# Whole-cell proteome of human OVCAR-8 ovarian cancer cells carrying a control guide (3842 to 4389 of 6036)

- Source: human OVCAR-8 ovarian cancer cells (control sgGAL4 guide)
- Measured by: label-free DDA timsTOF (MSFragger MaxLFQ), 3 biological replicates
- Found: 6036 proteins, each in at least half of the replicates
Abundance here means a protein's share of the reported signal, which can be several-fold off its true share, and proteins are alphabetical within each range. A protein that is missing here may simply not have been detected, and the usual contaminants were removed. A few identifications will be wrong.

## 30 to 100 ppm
- AASS – Alpha-aminoadipic semialdehyde synthase, mitochondrial
- ABHD6 – Monoacylglycerol lipase ABHD6
- ABI3 – ABI gene family member 3
- ABR – Active breakpoint cluster region-related protein
- ACBD6 – Acyl-CoA-binding domain-containing protein 6
- ACBD7 – Acyl-CoA-binding domain-containing protein 7
- ACD – Adrenocortical dysplasia protein homolog
- ACOT2 – Acyl-coenzyme A thioesterase 2, mitochondrial
- ACP2 – Lysosomal acid phosphatase
- ACTR5 – Actin-related protein 5
- ADAM10 – Disintegrin and metalloproteinase domain-containing protein 10
- ADAM9 – Disintegrin and metalloproteinase domain-containing protein 9
- ADAMTSL4 – ADAMTS-like protein 4
- ADO – 2-aminoethanethiol dioxygenase
- ADPGK – ADP-dependent glucokinase
- AFG2B – ATPase family gene 2 protein homolog B
- AGAP3 – Arf-GAP with GTPase, ANK repeat and PH domain-containing protein 3
- AGPAT5 – 1-acyl-sn-glycerol-3-phosphate acyltransferase epsilon
- AIDA – Axin interactor, dorsalization-associated protein
- AKAP1 – A-kinase anchor protein 1, mitochondrial
- ALAD – Delta-aminolevulinic acid dehydratase
- ALDH3A2 – Aldehyde dehydrogenase family 3 member A2
- ALG1 – Chitobiosyldiphosphodolichol beta-mannosyltransferase
- ALG6 – Dolichyl pyrophosphate Man9GlcNAc2 alpha-1,3-glucosyltransferase
- ALKBH8 – tRNA (carboxymethyluridine(34)-5-O)-methyltransferase ALKBH8
- ANAPC16 – Anaphase-promoting complex subunit 16
- ANAPC4 – Anaphase-promoting complex subunit 4
- ANAPC5 – Anaphase-promoting complex subunit 5
- ANXA8L1 – Annexin A8-like protein 1
- AP1S2 – AP-1 complex subunit sigma-2
- APAF1 – Apoptotic protease-activating factor 1
- APBB2 – Amyloid beta precursor protein binding family B member 2
- APOBEC3B – DNA dC->dU-editing enzyme APOBEC-3B
- APOL2 – Apolipoprotein L2
- ARAF – Serine/threonine-protein kinase A-Raf
- ARID2 – AT-rich interactive domain-containing protein 2
- ARL6 – ADP-ribosylation factor-like protein 6
- ARMCX3 – Armadillo repeat-containing X-linked protein 3
- ARNT – Aryl hydrocarbon receptor nuclear translocator
- ASMTL – Probable bifunctional dTTP/UTP pyrophosphatase/methyltransferase protein
- ATG13 – Autophagy-related protein 13
- ATG2A – Autophagy-related protein 2 homolog A
- ATN1 – Atrophin-1
- ATP13A1 – Endoplasmic reticulum transmembrane helix translocase
- ATP2B1 – Plasma membrane calcium-transporting ATPase 1
- ATP5IF1 – ATPase inhibitor, mitochondrial
- ATP5MJ – ATP synthase F(0) complex subunit j, mitochondrial
- ATP6AP1 – V-type proton ATPase subunit S1
- ATP6V0A2 – V-type proton ATPase 116 kDa subunit a 2
- ATPAF2 – ATP synthase mitochondrial F1 complex assembly factor 2
- AVEN – Cell death regulator Aven
- AVL9 – Late secretory pathway protein AVL9 homolog
- B4GAT1 – Beta-1,4-glucuronyltransferase 1
- BABAM1 – BRISC and BRCA1-A complex member 1
- BABAM2 – BRISC and BRCA1-A complex member 2
- BAD – Bcl2-associated agonist of cell death
- BET1 – BET1 homolog
- BIRC5 – Baculoviral IAP repeat-containing protein 5
- BLOC1S1 – Biogenesis of lysosome-related organelles complex 1 subunit 1
- BMP2K – BMP-2-inducible protein kinase
- BOD1L1 – Biorientation of chromosomes in cell division protein 1-like 1
- BPNT2 – Golgi-resident adenosine 3',5'-bisphosphate 3'-phosphatase
- BRAF – Serine/threonine-protein kinase B-raf
- BRAP – BRCA1-associated protein
- BRCC3 – Lys-63-specific deubiquitinase BRCC36
- BRD3 – Bromodomain-containing protein 3
- BRD4 – Bromodomain-containing protein 4
- BRI3 – Membrane protein BRI3
- BRI3BP – BRI3-binding protein
- C17orf75 – Protein Njmu-R1
- C19orf25 – UPF0449 protein C19orf25
- C19orf53 – Leydig cell tumor 10 kDa protein homolog
- C2orf49 – Ashwin
- C6orf120 – UPF0669 protein C6orf120
- C9orf78 – Splicing factor C9orf78
- CACNA1A – Voltage-dependent P/Q-type calcium channel subunit alpha-1A
- CCDC134 – Coiled-coil domain-containing protein 134
- CCDC82 – Coiled-coil domain-containing protein 82
- CCNK – Cyclin-K
- CCZ1B – Vacuolar fusion protein CCZ1 homolog B
- CD276 – CD276 antigen
- CDC25C – M-phase inducer phosphatase 3
- CDC27 – Cell division cycle protein 27 homolog
- CDC40 – Pre-mRNA-processing factor 17
- CDC42EP4 – Cdc42 effector protein 4
- CDK2AP1 – Cyclin-dependent kinase 2-associated protein 1
- CDK7 – Cyclin-dependent kinase 7
- CDK9 – Cyclin-dependent kinase 9
- CDKN2AIP – CDKN2A-interacting protein
- CENPV – Centromere protein V
- CEP55 – Centrosomal protein of 55 kDa
- CERS1 – Ceramide synthase 1
- CETN3 – Centrin-3
- CFAP298 – Cilia- and flagella-associated protein 298
- CFDP1 – Craniofacial development protein 1
- CGAS – Cyclic GMP-AMP synthase
- CHAF1A – Chromatin assembly factor 1 subunit A
- CHAF1B – Chromatin assembly factor 1 subunit B
- CHCHD6 – MICOS complex subunit MIC25
- CHD1L – Chromodomain-helicase-DNA-binding protein 1-like
- CHD2 – Chromodomain-helicase-DNA-binding protein 2
- CKS1B – Cyclin-dependent kinases regulatory subunit 1
- CLASP2 – CLIP-associating protein 2
- CNOT11 – CCR4-NOT transcription complex subunit 11
- CNOT2 – CCR4-NOT transcription complex subunit 2
- COG2 – Conserved oligomeric Golgi complex subunit 2
- COG3 – Conserved oligomeric Golgi complex subunit 3
- COG6 – Conserved oligomeric Golgi complex subunit 6
- COG7 – Conserved oligomeric Golgi complex subunit 7
- COMMD1 – COMM domain-containing protein 1
- COMMD2 – COMM domain-containing protein 2
- COMMD8 – COMM domain-containing protein 8
- COQ5 – 2-methoxy-6-polyprenyl-1,4-benzoquinol methylase, mitochondrial
- COQ8A – Atypical kinase COQ8A, mitochondrial
- CORO1A – Coronin-1A
- CORO2A – Coronin-2A
- CPT2 – Carnitine O-palmitoyltransferase 2, mitochondrial
- CRLF3 – Cytokine receptor-like factor 3
- CSNK1G3 – Casein kinase I isoform gamma-3
- CTDP1 – RNA polymerase II subunit A C-terminal domain phosphatase
- CTDSPL2 – CTD small phosphatase-like protein 2
- CTH – Cystathionine gamma-lyase
- CTNNAL1 – Alpha-catulin
- CTU2 – Cytoplasmic tRNA 2-thiolation protein 2
- CYLD – Ubiquitin carboxyl-terminal hydrolase CYLD
- CYSTM1 – Cysteine-rich and transmembrane domain-containing protein 1
- DAGLB – Diacylglycerol lipase-beta
- DAPK3 – Death-associated protein kinase 3
- DBR1 – Lariat debranching enzyme
- DCAKD – Dephospho-CoA kinase domain-containing protein
- DCP1B – mRNA-decapping enzyme 1B
- DCTN6 – Dynactin subunit 6
- DDX28 – Probable ATP-dependent RNA helicase DDX28
- DDX55 – ATP-dependent RNA helicase DDX55
- DENND4C – DENN domain-containing protein 4C
- DERA – Deoxyribose-phosphate aldolase
- DERPC – Decreased expression in renal and prostate cancer protein
- DHODH – Dihydroorotate dehydrogenase (quinone), mitochondrial
- DHX36 – ATP-dependent DNA/RNA helicase DHX36
- DHX8 – ATP-dependent RNA helicase DHX8
- DIAPH2 – Protein diaphanous homolog 2
- DIDO1 – Death-inducer obliterator 1
- DNAJB12 – DnaJ homolog subfamily B member 12
- DNAJB2 – DnaJ homolog subfamily B member 2
- DNAJC6 – Auxilin
- DNASE2 – Deoxyribonuclease-2-alpha
- DOLPP1 – Dolichyldiphosphatase 1
- DPH3 – Diphthamide biosynthesis protein 3
- DSCC1 – Sister chromatid cohesion protein DCC1
- DUS1L – tRNA-dihydrouridine(16/17) synthase [NAD(P)(+)]-like
- DXO – Decapping and exoribonuclease protein
- EEIG2 – EEIG family member 2
- EFL1 – Elongation factor-like GTPase 1
- EHHADH – Peroxisomal bifunctional enzyme
- EHMT2 – Histone-lysine N-methyltransferase EHMT2
- EIF1AD – Probable RNA-binding protein EIF1AD
- EIF4ENIF1 – Eukaryotic translation initiation factor 4E transporter
- ELMO2 – Engulfment and cell motility protein 2
- ELOVL1 – Very long chain fatty acid elongase 1
- ELP5 – Elongator complex protein 5
- EMC6 – ER membrane protein complex subunit 6
- EXOC3 – Exocyst complex component 3
- FADS3 – Fatty acid desaturase 3
- FAM20B – Glycosaminoglycan xylosylkinase
- FAM3C – Protein FAM3C
- FAR1 – Fatty acyl-CoA reductase 1
- FBXO7 – F-box only protein 7
- FDX2 – Ferredoxin-2, mitochondrial
- FHIT – Bis(5'-adenosyl)-triphosphatase
- FHOD1 – FH1/FH2 domain-containing protein 1
- FKBP9 – Peptidyl-prolyl cis-trans isomerase FKBP9
- FMNL3 – Formin-like protein 3
- FUT11 – GDP-fucose protein O-fucosyltransferase 4
- FUT8 – Alpha-(1,6)-fucosyltransferase
- FYCO1 – FYVE and coiled-coil domain-containing protein 1
- FYTTD1 – UAP56-interacting factor
- GAK – Cyclin-G-associated kinase
- GALM – Galactose mutarotase
- GALNT1 – Polypeptide N-acetylgalactosaminyltransferase 1
- GALT – Galactose-1-phosphate uridylyltransferase
- GATAD2A – Transcriptional repressor p66-alpha
- GATC – Glutamyl-tRNA(Gln) amidotransferase subunit C, mitochondrial
- GATD1 – Glutamine amidotransferase-like class 1 domain-containing protein 1
- GCDH – Glutaryl-CoA dehydrogenase, mitochondrial
- GGCX – Vitamin K-dependent gamma-carboxylase
- GIT1 – ARF GTPase-activating protein GIT1
- GLA – Alpha-galactosidase A
- GNAI1 – Guanine nucleotide-binding protein G(i) subunit alpha-1
- GNG10 – Guanine nucleotide-binding protein G(I)/G(S)/G(O) subunit gamma-10
- GOLGA2 – Golgin subfamily A member 2
- GPAA1 – GPI-anchor transamidase component GPAA1
- GPALPP1 – GPALPP motifs-containing protein 1
- GPATCH4 – G patch domain-containing protein 4
- GPATCH8 – G patch domain-containing protein 8
- GPD2 – Glycerol-3-phosphate dehydrogenase, mitochondrial
- GPN1 – GPN-loop GTPase 1
- GPR180 – Integral membrane protein GPR180
- GPT2 – Alanine aminotransferase 2
- GRAMD1A – Protein Aster-A
- GSK3B – Glycogen synthase kinase-3 beta
- GSTM4 – Glutathione S-transferase Mu 4
- GSTT1 – Glutathione S-transferase theta-1
- GTF2H1 – General transcription factor IIH subunit 1
- GTF3C3 – General transcription factor 3C polypeptide 3
- GTPBP10 – GTP-binding protein 10
- GXYLT1 – Glucoside xylosyltransferase 1
- GYG1 – Glycogenin-1
- HAUS6 – HAUS augmin-like complex subunit 6
- HDAC3 – Histone deacetylase 3
- HDDC2 – 5'-deoxynucleotidase HDDC2
- HDHD2 – Haloacid dehalogenase-like hydrolase domain-containing protein 2
- HECTD3 – E3 ubiquitin-protein ligase HECTD3
- HELZ – Probable helicase with zinc finger domain
- HIF1AN – Hypoxia-inducible factor 1-alpha inhibitor
- HIP1R – Huntingtin-interacting protein 1-related protein
- HMBS – Porphobilinogen deaminase
- HMGN2 – Non-histone chromosomal protein HMG-17
- HNRNPA1L3 – Heterogeneous nuclear ribonucleoprotein A1-like 3
- HOMER3 – Homer protein homolog 3
- HSCB – Iron-sulfur cluster co-chaperone protein HscB
- HSDL1 – Inactive hydroxysteroid dehydrogenase-like protein 1
- HSPA12A – Heat shock 70 kDa protein 12A
- IDH3G – Isocitrate dehydrogenase [NAD] subunit gamma, mitochondrial
- IGF2BP3 – Insulin-like growth factor 2 mRNA-binding protein 3
- INCENP – Inner centromere protein
- INPP1 – Inositol polyphosphate 1-phosphatase
- INPP5F – Phosphatidylinositide phosphatase SAC2
- INTS10 – Integrator complex subunit 10
- INTS14 – Integrator complex subunit 14
- IQGAP3 – Ras GTPase-activating-like protein IQGAP3
- IRF2BP1 – Interferon regulatory factor 2-binding protein 1
- IRF3 – Interferon regulatory factor 3
- IRGQ – Immunity-related GTPase family Q protein
- ITGB5 – Integrin beta-5
- ITPRID2 – Protein ITPRID2
- ITSN1 – Intersectin-1
- ITSN2 – Intersectin-2
- IVNS1ABP – Influenza virus NS1A-binding protein
- JPH1 – Junctophilin-1
- JUNB – Transcription factor JunB
- KDM1B – Lysine-specific histone demethylase 2
- KIF14 – Kinesin-like protein KIF14
- KIF1B – Kinesin-like protein KIF1B
- KIF21A – Kinesin-like protein KIF21A
- KIF3B – Kinesin-like protein KIF3B
- KIF4A – Chromosome-associated kinesin KIF4A
- KIFC1 – Kinesin-like protein KIFC1
- KIN – DNA/RNA-binding protein KIN17
- KIRREL1 – Kin of IRRE-like protein 1
- KLC4 – Kinesin light chain 4
- LDLR – Low-density lipoprotein receptor
- LHPP – Phospholysine phosphohistidine inorganic pyrophosphate phosphatase
- LIG1 – DNA ligase 1
- LIPA – Lysosomal acid lipase/cholesteryl ester hydrolase
- LLGL2 – LLGL scribble cell polarity complex component 2
- LMF2 – Lipase maturation factor 2
- LNPK – Endoplasmic reticulum junction formation protein lunapark
- LRCH1 – Leucine-rich repeat and calponin homology domain-containing protein 1
- LRCH2 – Leucine-rich repeat and calponin homology domain-containing protein 2
- LRP1 – Prolow-density lipoprotein receptor-related protein 1
- LRRC57 – Leucine-rich repeat-containing protein 57
- LRRC8E – Volume-regulated anion channel subunit LRRC8E
- LTV1 – Protein LTV1 homolog
- MAP2K4 – Dual specificity mitogen-activated protein kinase kinase 4
- MAP2K7 – Dual specificity mitogen-activated protein kinase kinase 7
- MAP7D3 – MAP7 domain-containing protein 3
- MAPKAPK3 – MAP kinase-activated protein kinase 3
- MAPRE2 – Microtubule-associated protein RP/EB family member 2
- MARF1 – Meiosis regulator and mRNA stability factor 1
- MBLAC2 – Acyl-coenzyme A thioesterase MBLAC2
- MCCC1 – Methylcrotonoyl-CoA carboxylase subunit alpha, mitochondrial
- MCM3AP – Germinal-center associated nuclear protein
- MED1 – Mediator of RNA polymerase II transcription subunit 1
- MED13 – Mediator of RNA polymerase II transcription subunit 13
- MED14 – Mediator of RNA polymerase II transcription subunit 14
- MED15 – Mediator of RNA polymerase II transcription subunit 15
- MED22 – Mediator of RNA polymerase II transcription subunit 22
- MED4 – Mediator of RNA polymerase II transcription subunit 4
- MED8 – Mediator of RNA polymerase II transcription subunit 8
- METTL2A – tRNA N(3)-cytidine methyltransferase METTL2A
- MFF – Mitochondrial fission factor
- MFN2 – Mitofusin-2
- MIA2 – Melanoma inhibitory activity protein 2
- MICAL1 – [F-actin]-monooxygenase MICAL1
- MICOS13 – MICOS complex subunit MIC13
- MICU1 – Calcium uptake protein 1, mitochondrial
- MIOS – GATOR2 complex protein MIOS
- MLLT1 – Protein ENL
- MLST8 – Target of rapamycin complex subunit LST8
- MME – Neprilysin
- MMGT1 – ER membrane protein complex subunit 5
- MMUT – Methylmalonyl-CoA mutase, mitochondrial
- MNAT1 – CDK-activating kinase assembly factor MAT1
- MPG – DNA-3-methyladenine glycosylase
- MPP7 – MAGUK p55 subfamily member 7
- MRPL2 – Large ribosomal subunit protein uL2m
- MRPL24 – Large ribosomal subunit protein uL24m
- MRPL27 – Large ribosomal subunit protein bL27m
- MRPL48 – Large ribosomal subunit protein mL48
- MRPL57 – Large ribosomal subunit protein mL63
- MRPS15 – Small ribosomal subunit protein uS15m
- MRPS26 – Small ribosomal subunit protein mS26
- MSRA – Mitochondrial peptide methionine sulfoxide reductase
- MSTO1 – Protein misato homolog 1
- MT-ND1 – NADH-ubiquinone oxidoreductase chain 1
- MTARC2 – Mitochondrial amidoxime reducing component 2
- MTFR1 – Mitochondrial fission regulator 1
- MTMR1 – Phosphatidylinositol-3-phosphate phosphatase MTMR1
- MTMR14 – Phosphatidylinositol-3,5-bisphosphate 3-phosphatase MTMR14
- MTO1 – 5-taurinomethyluridine-[tRNA] synthase subunit MTO1, mitochondrial
- MTR – Methionine synthase
- MTX3 – Metaxin-3
- MVK – Mevalonate kinase
- MYH11 – Myosin-11
- MYL6B – Myosin light chain 6B
- MYL9 – Myosin regulatory light polypeptide 9
- MYO19 – Unconventional myosin-XIX
- MZT1 – Mitotic-spindle organizing protein 1
- NAA30 – N-alpha-acetyltransferase 30
- NAA35 – N-alpha-acetyltransferase 35, NatC auxiliary subunit
- NAA38 – N-alpha-acetyltransferase 38, NatC auxiliary subunit
- NBAS – NBAS subunit of NRZ tethering complex
- NBN – Nibrin
- NDE1 – Nuclear distribution protein nudE homolog 1
- NDUFAF1 – Complex I intermediate-associated protein 30, mitochondrial
- NDUFB3 – NADH dehydrogenase [ubiquinone] 1 beta subcomplex subunit 3
- NDUFB7 – NADH dehydrogenase [ubiquinone] 1 beta subcomplex subunit 7
- NECAP1 – Adaptin ear-binding coat-associated protein 1
- NEK3 – Serine/threonine-protein kinase Nek3
- NEK9 – Serine/threonine-protein kinase Nek9
- NELFA – Negative elongation factor A
- NFYA – Nuclear transcription factor Y subunit alpha
- NHEJ1 – Non-homologous end-joining factor 1
- NME7 – Nucleoside diphosphate kinase homolog 7
- NOA1 – Nitric oxide-associated protein 1
- NOB1 – RNA-binding protein NOB1
- NR3C1 – Glucocorticoid receptor
- NSMCE1 – Non-structural maintenance of chromosomes element 1 homolog
- NT5C3B – 7-methylguanosine phosphate-specific 5'-nucleotidase
- NTHL1 – Endonuclease III-like protein 1
- NUDT16 – U8 snoRNA-decapping enzyme
- NUDT2 – Bis(5'-nucleosyl)-tetraphosphatase [asymmetrical]
- NUMBL – Numb-like protein
- NVL – Nuclear valosin-containing protein-like
- NXT1 – NTF2-related export protein 1
- OSBPL6 – Oxysterol-binding protein-related protein 6
- OTUD4 – OTU domain-containing protein 4
- OTUD5 – OTU domain-containing protein 5
- OXR1 – Oxidation resistance protein 1
- PALS1 – Protein PALS1
- PALS2 – Protein PALS2
- PANX1 – Pannexin-1
- PARG – Poly(ADP-ribose) glycohydrolase
- PAXBP1 – PAX3- and PAX7-binding protein 1
- PBX2 – Pre-B-cell leukemia transcription factor 2
- PCCB – Propionyl-CoA carboxylase beta chain, mitochondrial
- PDCD2L – Programmed cell death protein 2-like
- PDF – Peptide deformylase, mitochondrial
- PDPK1 – 3-phosphoinositide-dependent protein kinase 1
- PEX19 – Peroxisomal biogenesis factor 19
- PGM2L1 – Glucose 1,6-bisphosphate synthase
- PHAF1 – Phagosome assembly factor 1
- PHF1 – PHD finger protein 1
- PHF3 – PHD finger protein 3
- PHKA2 – Phosphorylase b kinase regulatory subunit alpha, liver isoform
- PIGS – GPI-anchor transamidase component PIGS
- PIK3CD – Phosphatidylinositol 4,5-bisphosphate 3-kinase catalytic subunit delta isoform
- PIK3R2 – Phosphatidylinositol 3-kinase regulatory subunit beta
- PIP4P1 – Type 1 phosphatidylinositol 4,5-bisphosphate 4-phosphatase
- PKP4 – Plakophilin-4
- PLEKHA2 – Pleckstrin homology domain-containing family A member 2
- PMVK – Phosphomevalonate kinase
- POLD3 – DNA polymerase delta subunit 3
- POLR1B – DNA-directed RNA polymerase I subunit RPA2
- POLR1G – DNA-directed RNA polymerase I subunit RPA34
- POLR2I – DNA-directed RNA polymerase II subunit RPB9
- POP7 – Ribonuclease P protein subunit p20
- PPFIBP1 – Liprin-beta-1
- PPHLN1 – Periphilin-1
- PPIP5K2 – Inositol hexakisphosphate and diphosphoinositol-pentakisphosphate kinase 2
- PPM1B – Protein phosphatase 1B
- PPP1R11 – E3 ubiquitin-protein ligase PPP1R11
- PRCC – Proline-rich protein PRCC
- PROSER2 – Proline and serine-rich protein 2
- PTBP2 – Polypyrimidine tract-binding protein 2
- PTCD1 – Pentatricopeptide repeat-containing protein 1, mitochondrial
- PUM2 – Pumilio homolog 2
- PURB – Transcriptional regulator protein Pur-beta
- PUS7 – Pseudouridylate synthase 7 homolog
- QPCTL – Glutaminyl-peptide cyclotransferase-like protein
- RAB29 – Ras-related protein Rab-7L1
- RABAC1 – Prenylated Rab acceptor protein 1
- RABEP1 – Rab GTPase-binding effector protein 1
- RAMACL – RNA guanine-N7 methyltransferase-activating subunit-like protein
- RASSF7 – Ras association domain-containing protein 7
- RBBP5 – Retinoblastoma-binding protein 5
- RBIS – Ribosomal biogenesis factor
- RBM24 – RNA-binding protein 24
- RBM27 – RNA-binding protein 27
- RECQL4 – ATP-dependent DNA helicase Q4
- REEP4 – Receptor expression-enhancing protein 4
- REEP6 – Receptor expression-enhancing protein 6
- RETSAT – All-trans-retinol 13,14-reductase
- RFK – Riboflavin kinase
- RHOB – Rho-related GTP-binding protein RhoB
- RICTOR – Rapamycin-insensitive companion of mTOR
- RILPL1 – RILP-like protein 1
- RIOX2 – Ribosomal oxygenase 2
- RNASEH1 – Ribonuclease H1
- RNF2 – E3 ubiquitin-protein ligase RING2
- RNF5 – E3 ubiquitin-protein ligase RNF5
- RNGTT – mRNA-capping enzyme
- RPRD2 – Regulation of nuclear pre-mRNA domain-containing protein 2
- RPS6KB2 – Ribosomal protein S6 kinase beta-2
- RPUSD2 – Pseudouridylate synthase RPUSD2
- RRP15 – RRP15-like protein
- RSBN1L – Lysine-specific demethylase RSBN1L
- RTL8C – Retrotransposon Gag-like protein 8C
- RUFY3 – Protein RUFY3
- SAV1 – Protein salvador homolog 1
- SBNO1 – Protein strawberry notch homolog 1
- SCAF1 – Splicing factor, arginine/serine-rich 19
- SCARB1 – Scavenger receptor class B member 1
- SCD – Stearoyl-CoA desaturase
- SCLY – Selenocysteine lyase
- SDR39U1 – Epimerase family protein SDR39U1
- SEC11C – Signal peptidase complex catalytic subunit SEC11C
- SELENOO – Protein adenylyltransferase SelO, mitochondrial
- SEMA4C – Semaphorin-4C
- SERPINE1 – Plasminogen activator inhibitor 1
- SFSWAP – Splicing factor, suppressor of white-apricot homolog
- SH3BP5L – SH3 domain-binding protein 5-like
- SIPA1L3 – Signal-induced proliferation-associated 1-like protein 3
- SLC33A1 – Acetyl-coenzyme A transporter 1
- SLC35E1 – Solute carrier family 35 member E1
- SLC39A14 – Metal cation symporter ZIP14
- SLC44A2 – Choline transporter-like protein 2
- SLC7A5 – Large neutral amino acids transporter small subunit 1
- SLC7A6OS – Probable RNA polymerase II nuclear localization protein SLC7A6OS
- SLFN13 – Schlafen family member 13
- SLU7 – Pre-mRNA-splicing factor SLU7
- SMAD2 – Mothers against decapentaplegic homolog 2
- SMYD4 – Protein-lysine N-methyltransferase SMYD4
- SNRNP27 – U4/U6.U5 small nuclear ribonucleoprotein 27 kDa protein
- SNX16 – Sorting nexin-16
- SNX27 – Sorting nexin-27
- SNX7 – Sorting nexin-7
- SORBS3 – Vinexin
- SP100 – Nuclear autoantigen Sp-100
- SPATS2 – Spermatogenesis-associated serine-rich protein 2
- SPECC1 – Cytospin-B
- SPECC1L – Cytospin-A
- SPG21 – Maspardin
- SPRYD4 – SPRY domain-containing protein 4
- SQLE – Squalene monooxygenase
- SRGAP1 – SLIT-ROBO Rho GTPase-activating protein 1
- STARD13 – StAR-related lipid transfer protein 13
- STAT2 – Signal transducer and activator of transcription 2
- STBD1 – Starch-binding domain-containing protein 1
- STIM2 – Stromal interaction molecule 2
- STK39 – STE20/SPS1-related proline-alanine-rich protein kinase
- STX10 – Syntaxin-10
- STX2 – Syntaxin-2
- STX4 – Syntaxin-4
- SUGP2 – SURP and G-patch domain-containing protein 2
- SURF1 – Surfeit locus protein 1
- SURF2 – Surfeit locus protein 2
- SVIP – Small VCP/p97-interacting protein
- SYNGR1 – Synaptogyrin-1
- TACC3 – Transforming acidic coiled-coil-containing protein 3
- TAF2 – Transcription initiation factor TFIID subunit 2
- TAF9 – Transcription initiation factor TFIID subunit 9
- TAP2 – Antigen peptide transporter 2
- TASOR – Protein TASOR
- TCF25 – Ribosome quality control complex subunit TCF25
- TCIRG1 – V-type proton ATPase 116 kDa subunit a 3
- TEAD3 – Transcriptional enhancer factor TEF-5
- TEX30 – Testis-expressed protein 30
- TFDP1 – Transcription factor Dp-1
- TIMM17A – Mitochondrial import inner membrane translocase subunit Tim17-A
- TIMMDC1 – Complex I assembly factor TIMMDC1, mitochondrial
- TLE1 – Transducin-like enhancer protein 1
- TMED1 – Transmembrane emp24 domain-containing protein 1
- TMEM30A – Cell cycle control protein 50A
- TMEM41A – Transmembrane protein 41A
- TMEM87A – Transmembrane protein 87A
- TMEM87B – Transmembrane protein 87B
- TMX2 – Thioredoxin-related transmembrane protein 2
- TNS1 – Tensin-1
- TNS3 – Tensin-3
- TOM1L2 – TOM1-like protein 2
- TOR1B – Torsin-1B
- TP53BP2 – Apoptosis-stimulating of p53 protein 2
- TRAF2 – TNF receptor-associated factor 2
- TRAK1 – Trafficking kinesin-binding protein 1
- TRAPPC1 – Trafficking protein particle complex subunit 1
- TRAPPC12 – Trafficking protein particle complex subunit 12
- TRAPPC4 – Trafficking protein particle complex subunit 4
- TREX1 – Three-prime repair exonuclease 1
- TRIM47 – E3 ubiquitin-protein ligase TRIM47
- TRIM5 – Tripartite motif-containing protein 5
- TRIM65 – E3 ubiquitin-protein ligase TRIM65
- TRIP4 – Activating signal cointegrator 1
- TRMT2A – tRNA (uracil-5-)-methyltransferase homolog A
- TRMT5 – tRNA (guanine(37)-N(1))-methyltransferase
- TRPT1 – tRNA 2'-phosphotransferase 1
- TRRAP – Transformation/transcription domain-associated protein
- TSC22D2 – TSC22 domain family protein 2
- TTC28 – Tetratricopeptide repeat protein 28
- TTC5 – Tetratricopeptide repeat protein 5
- TUBGCP4 – Gamma-tubulin complex component 4
- TVP23B – Golgi apparatus membrane protein TVP23 homolog B
- TWSG1 – Twisted gastrulation protein homolog 1
- TXNL1 – Thioredoxin-like protein 1
- TYW3 – tRNA wybutosine-synthesizing protein 3 homolog
- UBASH3B – Ubiquitin-associated and SH3 domain-containing protein B
- UBE2T – Ubiquitin-conjugating enzyme E2 T
- UBXN6 – UBX domain-containing protein 6
- URB2 – Unhealthy ribosome biogenesis protein 2 homolog
- USE1 – Vesicle transport protein USE1
- USP22 – Ubiquitin carboxyl-terminal hydrolase 22
- USP32 – Ubiquitin carboxyl-terminal hydrolase 32
- USP8 – Ubiquitin carboxyl-terminal hydrolase 8
- VEZF1 – Vascular endothelial zinc finger 1
- VPS13D – Intermembrane lipid transfer protein VPS13D
- VPS28 – Vacuolar protein sorting-associated protein 28 homolog
- VPS37B – Vacuolar protein sorting-associated protein 37B
- VPS50 – Syndetin
- VPS53 – Vacuolar protein sorting-associated protein 53 homolog
- VTI1B – Vesicle transport through interaction with t-SNAREs homolog 1B
- WDR33 – pre-mRNA 3' end processing protein WDR33
- WDR89 – WD repeat-containing protein 89
- WDR91 – WD repeat-containing protein 91
- WNK2 – Serine/threonine-protein kinase WNK2
- WRAP53 – Telomerase Cajal body protein 1
- XPNPEP3 – Xaa-Pro aminopeptidase 3
- XPO4 – Exportin-4
- YIF1B – Protein YIF1B
- ZBTB17 – Zinc finger and BTB domain-containing protein 17
- ZC3H18 – Zinc finger CCCH domain-containing protein 18
- ZC3H4 – Zinc finger CCCH domain-containing protein 4
- ZC3HAV1L – Zinc finger CCCH-type antiviral protein 1-like
- ZFP36L1 – mRNA decay activator protein ZFP36L1
- ZMYM1 – Zinc finger MYM-type protein 1
- ZNF281 – Zinc finger protein 281
- ZNF622 – Cytoplasmic 60S subunit biogenesis factor ZNF622
- ZNHIT2 – Zinc finger HIT domain-containing protein 2
- ZSWIM8 – Zinc finger SWIM domain-containing protein 8